## Mus musculus Ubiquitin-ribosomal protein eL40 fusion protein (Uba52) [P62984]

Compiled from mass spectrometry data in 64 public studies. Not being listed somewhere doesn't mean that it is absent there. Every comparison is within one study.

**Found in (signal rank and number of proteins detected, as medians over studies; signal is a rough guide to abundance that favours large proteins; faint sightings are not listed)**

granulosa cells	no. 7 of 3200 (1 study)
colon (Mus musculus with Citrobacter rodentium)	no. 43 of 4700 (1 study)
LM3 cells	no. 77 of 5800 (1 study)
corpus callosum	no. 78 of 4500 (1 study)
hippocampal graft (Homo sapiens with Mus musculus)	no. 120 of 7600 (1 study)
cone photoreceptors	no. 45 of 1100 (1 study)
rectus femoris muscle	no. 100 of 2700 (1 study)
bone marrow neutrophils	no. 110 of 2200 (2 studies, 100 to 120)
GT1-7 cells	no. 150 of 3700 (1 study)
rod photoreceptors	no. 98 of 1100 (1 study)
lung neutrophils	no. 200 of 3800 (1 study)
kidney (Mus musculus with Mouse kidney parvovirus)	no. 180 of 2100 (1 study)
pancreas	no. 210 of 1800 (4 studies, 69 to 410)
lung fibroblasts	no. 600 of 7100 (1 study)
plantaris muscle	no. 130 of 300 (1 study)
cortical GFP-negative cells	no. 490 of 3200 (1 study)
feces	no. 330 of 990 (1 study)
lacrimal gland	no. 410 of 1500 (1 study)
head	no. 1400 of 5800 (1 study)
B16-F10 cells	no. 1700 of 7400 (1 study)
Hoxb8-FL cells	no. 1200 of 2600 (1 study)
muscle stem cells	no. 1900 of 5900 (2 studies, 5 to 3900)
CLU177 cells	no. 1800 of 4100 (1 study)
hepatocytes	no. 2500 of 7100 (2 studies, 210 to 4800)
skin fibroblasts	no. 2200 of 5400 (1 study)
neural stem cells	no. 2800 of 6500 (2 studies, 2400 to 3300)
colon	no. 2600 of 5100 (2 studies, 120 to 5100)
Pfa1 embryonic fibroblasts	no. 1900 of 2800 (1 study)
spinal cord stem cell cultures	no. 3300 of 7700 (1 study)
colon epithelial cells	no. 3300 of 6800 (1 study)
heart left ventricle	no. 2600 of 4200 (1 study)
frontal cortex	no. 2900 of 4200 (1 study)
cortical neurons	no. 4200 of 8600 (1 study)
microglia	no. 4200 of 8300 (2 studies, 4100 to 4400)
BV-2 cells	no. 4200 of 8100 (1 study)
thalamus	no. 5100 of 8800 (1 study)
primary neurons	no. 5900 of 9200 (1 study)

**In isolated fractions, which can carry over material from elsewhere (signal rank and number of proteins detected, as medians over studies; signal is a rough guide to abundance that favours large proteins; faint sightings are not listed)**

GT1-7 cells, mitochondria	no. 42 of 3400 (1 study)
skeletal muscle, cytosol	no. 54 of 1500 (1 study)
striatum, synaptosomes	no. 57 of 770 (1 study)
GT1-7 cells, light organelle pellet	no. 120 of 3500 (1 study)
testis, extracellular vesicles	no. 51 of 500 (1 study)
synaptosomes	no. 160 of 3000 (1 study)
brain, myelin	no. 76 of 600 (2 studies, 65 to 87)
striatum synaptosomes, synaptosomes	no. 170 of 2500 (1 study)
lung, extracellular vesicles	no. 180 of 2600 (1 study)
MC3T3-E1 cells, matrix vesicles	no. 220 of 1600 (1 study)
iKras PDAC cells, OOPS organic phase	no. 620 of 2600 (1 study)

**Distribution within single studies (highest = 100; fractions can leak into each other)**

fractions of neural stem cells: cytosol 100, whole 59, nucleus 31

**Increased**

anti-CD40 + IL-4 (40 h) vs naive, in B cells purified from lymph nodes of adult C57BL/6 mice: 13× (n=3)
anti-IgM (40 h) vs naive, in B cells purified from lymph nodes of adult C57BL/6 mice: 2× (n=3)
anti-IgM + anti-CD40 (40 h) vs naive, in B cells purified from lymph nodes of adult C57BL/6 mice: 2.5× (n=3)
anti-IgM + anti-CD40 + IL-4 (40 h) vs naive, in B cells purified from lymph nodes of adult C57BL/6 mice: 4.6× (n=3)
anti-IgM + IL-4 (40 h) vs naive, in B cells purified from lymph nodes of adult C57BL/6 mice: 5.9× (n=3)
malaria-associated ARDS at 9 days post-infection vs uninfected control, in TCA/acetone-precipitated serum of adult male DBA/2 mice: 3.6× (n=4)
Tmed10 knockout vs non-targeting control sgRNA, in anti-CD3-activated CD8 T cells from spleens of OT-I/Cas9 mice, expanded in culture: 1.7× (n=6)
CD3/CD28 stimulation for 48 h vs not stimulated, Foxk1 knockout, in CD8+ T cells from wild-type mice: 1.9× (n=4)
heterozygous Chchd10 mutant knock-in vs wild type, in heart tissue of mice: 2× (n=4)
type 2 diabetes (DMSO vehicle) vs healthy control, in hippocampus of adult mice: quantified only in diabetic DMSO (n=4)
Pkp2 conditional knockout vs control, in right ventricle of mice: 2.4× (n=5)

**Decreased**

CYLD-deficient vs wild-type, day 3 of reprogramming, in mouse embryonic fibroblasts and early iPSC colonies during reprogramming with Yamanaka factors: 1.7× (n=3)
CYLD-deficient vs wild-type, day 4 of reprogramming, in mouse embryonic fibroblasts and early iPSC colonies during reprogramming with Yamanaka factors: 2× (n=3)
day 3 vs day 0 of reprogramming, CYLD-deficient, in mouse embryonic fibroblasts and early iPSC colonies during reprogramming with Yamanaka factors: 1.5× (n=3)
day 21 vs day 7 of osteogenic differentiation, in matrix vesicles isolated from extracellular matrix of MC3T3-E1 mouse osteoblast cultures: 2.3× (n=3)

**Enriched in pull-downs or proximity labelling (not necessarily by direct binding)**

HA-mGBP2 pull-down vs empty vector pull-down, both infected with Toxoplasma gondii ME49 for 2 h, in anti-HA pull-downs from IFN-γ-stimulated mGBP2-knockout mouse embryonic fibroblasts: 2.8× (n=5)

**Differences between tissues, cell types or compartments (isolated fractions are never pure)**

GFP-positive interneurons vs GFP-negative cells, both from sham mice, in Mus musculus: quantified only in Sham GFP- (n=6)
kidney vs brain, in Mus musculus: 1.5× higher (n=2)
nucleus vs cytosol, in mouse neural stem cells: 3.2× lower (n=4)

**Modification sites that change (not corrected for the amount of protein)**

T66 phosphorylation (P62984): TrkC D240A;D242A knock-in vs wild type, in cortex of 4-6 week-old mice: 1.3× lower (n=4)